## Endoplasmic reticulum transmembrane protein (PF3D7_1429600), Plasmodium falciparum [Q8ILG8]

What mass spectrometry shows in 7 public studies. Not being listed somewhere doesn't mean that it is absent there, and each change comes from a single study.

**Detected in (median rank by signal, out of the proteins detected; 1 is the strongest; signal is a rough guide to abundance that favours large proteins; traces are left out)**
gametocytes; no. 310 of 4300 (1 study)
stage V gametocytes; no. 680 of 2300 (1 study)
cultured cells; no. 1500 of 3800 (2 studies, 1300 to 1800)
cultured cells (Plasmodium falciparum with Homo sapiens); no. 1700 of 2500 (1 study)
asexual blood stage (Plasmodium falciparum with Homo sapiens); no. 3300 of 5900 (1 study)

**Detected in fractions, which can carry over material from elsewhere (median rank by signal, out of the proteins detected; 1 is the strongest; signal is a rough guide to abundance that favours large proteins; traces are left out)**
gametocytes, 45-60% sucrose fraction; no. 110 of 1700 (1 study)
gametocytes, 35-45% sucrose fraction; no. 110 of 1700 (1 study)
gametocytes, 25-35% sucrose fraction; no. 190 of 1600 (1 study)

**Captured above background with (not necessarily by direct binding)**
streptavidin pull-downs from Plasmodium falciparum 3D7 blood-stage parasites expressing 2xFKBP-PfVAP and FRB-miniTurbo | rapalog-induced miniTurbo recruitment to PfVAP vs no rapalog | 4.7x (n=3)